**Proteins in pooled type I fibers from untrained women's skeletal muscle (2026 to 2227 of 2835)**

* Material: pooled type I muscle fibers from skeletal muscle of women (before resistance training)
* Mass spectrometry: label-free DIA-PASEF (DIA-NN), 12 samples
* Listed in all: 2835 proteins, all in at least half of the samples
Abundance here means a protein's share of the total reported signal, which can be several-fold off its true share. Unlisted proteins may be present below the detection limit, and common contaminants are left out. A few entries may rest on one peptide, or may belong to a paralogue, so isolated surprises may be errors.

| Gene | Amount (ppm) |
| --- | --- |
| CARHSP1 | 23 |
| RPL23A | 23 |
| TSN | 23 |
| TBRG4 | 23 |
| CCDC124 | 23 |
| APMAP | 23 |
| JSRP1 | 23 |
| NSUN2 | 23 |
| POR | 23 |
| PIN4 | 23 |
| CIAPIN1 | 23 |
| CKAP4 | 22 |
| EIF4E3 | 22 |
| RDH14 | 22 |
| MRRF | 22 |
| CLASP2 | 22 |
| MRPL48 | 22 |
| SLC25A42 | 22 |
| NARS2 | 22 |
| CTSA | 22 |
| LMO7 | 22 |
| RBP1 | 22 |
| DYNLT1 | 22 |
| COPG1 | 22 |
| PEF1 | 22 |
| PARVB | 22 |
| SELENOW | 22 |
| SF3B1 | 22 |
| AP2A1 | 22 |
| THY1 | 22 |
| HYOU1 | 22 |
| SPARCL1 | 22 |
| YTHDF3 | 22 |
| IGHV3-7 | 22 |
| SQSTM1 | 22 |
| OXSM | 22 |
| SERPIND1 | 22 |
| GADD45GIP1 | 21 |
| SNX9 | 21 |
| UBE2F | 21 |
| HECTD1 | 21 |
| ATP6V1E1 | 21 |
| HMBS | 21 |
| LAMTOR1 | 21 |
| IGFBP7 | 21 |
| CBX1 | 21 |
| RPL30 | 21 |
| STYXL2 | 21 |
| ANO6 | 21 |
| NUP43 | 21 |
| DYNC1LI2 | 21 |
| SERPINA7 | 21 |
| EFTUD2 | 21 |
| CORO1B | 21 |
| SERPINB9 | 21 |
| CARS1 | 21 |
| FAU | 21 |
| PPIL3 | 21 |
| MRPL19 | 21 |
| STAT5B | 21 |
| PPP1R27 | 21 |
| STARD7 | 21 |
| NUDT3 | 21 |
| PTRH2 | 20 |
| USP7 | 20 |
| RNF181 | 20 |
| CCDC43 | 20 |
| NGLY1 | 20 |
| HGS | 20 |
| COA5 | 20 |
| ACAD9 | 20 |
| HMGCS2 | 20 |
| LRRC2 | 20 |
| CDK5RAP3 | 20 |
| THNSL2 | 20 |
| BNIP3 | 20 |
| RER1 | 20 |
| DAP3 | 20 |
| NRBP1 | 20 |
| PON2 | 20 |
| CHORDC1 | 20 |
| UBL5 | 20 |
| RPS8 | 20 |
| CPNE3 | 20 |
| MAPDA | 20 |
| DCAF7 | 20 |
| BCO2 | 20 |
| NTAQ1 | 20 |
| UQCC2 | 20 |
| SERPINA6 | 20 |
| ADA | 20 |
| COL1A1 | 20 |
| DST | 20 |
| NPTN | 19 |
| P4HA1 | 19 |
| MUL1 | 19 |
| AGO2 | 19 |
| HUWE1 | 19 |
| SRCIN1 | 19 |
| PFAS | 19 |
| CD93 | 19 |
| PDCD10 | 19 |
| HDLBP | 19 |
| MRPS35 | 19 |
| CHCHD2 | 19 |
| ARSA | 19 |
| DHODH | 19 |
| RPL18 | 19 |
| LRRFIP2 | 19 |
| ABHD5 | 19 |
| NEK9 | 19 |
| MAST4 | 19 |
| FKBP7 | 19 |
| RAB24 | 19 |
| ACTR3 | 19 |
| PYGL | 19 |
| TMSB4X | 19 |
| ZRANB2 | 19 |
| L3HYPDH | 19 |
| GSK3B | 19 |
| MRPL40 | 19 |
| ECM1 | 19 |
| MRPS34 | 19 |
| GATM | 19 |
| ENAH | 19 |
| DPYSL4 | 19 |
| COX17 | 19 |
| TMEM38A | 19 |
| TPPP | 19 |
| CARNS1 | 19 |
| SMYD5 | 19 |
| NCK2 | 18 |
| SNU13 | 18 |
| ITGA1 | 18 |
| PDF | 18 |
| DDI2 | 18 |
| ALYREF | 18 |
| SYPL1 | 18 |
| MAPKAPK3 | 18 |
| NIBAN1 | 18 |
| PTGR1 | 18 |
| HTATSF1 | 18 |
| SEPHS1 | 18 |
| PPIE | 18 |
| HP1BP3 | 18 |
| SNRPB | 18 |
| TMX2 | 18 |
| TPR | 18 |
| INPP1 | 18 |
| ABCB10 | 18 |
| ADH1C | 18 |
| METAP1 | 18 |
| RPS25 | 18 |
| PON1 | 18 |
| RPL31 | 18 |
| TIMM21 | 18 |
| RHOG | 18 |
| ATXN10 | 18 |
| AP2S1 | 18 |
| UBE2G2 | 18 |
| OSBPL11 | 18 |
| GATD1 | 18 |
| ABLIM1 | 18 |
| RNF170 | 18 |
| SLK | 17 |
| STX4 | 17 |
| EFHD1 | 17 |
| UBE2O | 17 |
| ATG4B | 17 |
| STAT3 | 17 |
| PFKFB2 | 17 |
| VPS37C | 17 |
| DRG2 | 17 |
| DMAC1 | 17 |
| ARHGDIB | 17 |
| TUBB4A | 17 |
| MYH10 | 17 |
| DIAPH1 | 17 |
| TPPP3 | 17 |
| RBM8A | 17 |
| DENR | 17 |
| TARDBP | 17 |
| GNG12 | 17 |
| PGLYRP2 | 17 |
| THRAP3 | 17 |
| KIFBP | 17 |
| PAIP1 | 17 |
| UBE3C | 17 |
| DMTN | 17 |
| APOO | 17 |
| PRMT7 | 17 |
| LIN7C | 17 |
| LAMA5 | 17 |
| CSNK1A1 | 17 |
| CRIP1 | 17 |
| FAM98B | 17 |
| SF3A1 | 17 |
| SNF8 | 17 |
| POLR1B | 17 |
| CALCOCO2 | 17 |
| SRA1 | 16 |
| NAA10 | 16 |